# PE P-20:0_22:5

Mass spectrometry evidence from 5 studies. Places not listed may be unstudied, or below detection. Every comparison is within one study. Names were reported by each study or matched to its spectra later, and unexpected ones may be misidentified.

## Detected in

- subcutaneous adipose tissue (Homo sapiens)	1 study
- visceral adipose tissue (Homo sapiens)	1 study
- A375 cells (Homo sapiens)	1 study
- aortic valve (Homo sapiens)	1 study
- bone marrow-derived macrophages (Mus musculus)	1 study

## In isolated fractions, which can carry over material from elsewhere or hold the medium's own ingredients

- heart, mitochondria (Mus musculus)	1 study

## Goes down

- bone marrow-derived macrophages from mice | LPS plus IFNγ vs untreated | 2× (n=4)
- subcutaneous white adipose tissue pools from humans | obese vs lean, subcutaneous depot | 5.3× (n=3)
- visceral white adipose tissue pools from humans | obese vs lean, visceral depot | 1.9× (n=3)

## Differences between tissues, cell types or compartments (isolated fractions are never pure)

- Homo sapiens | visceral vs subcutaneous adipose tissue, obese | 4× higher (n=6)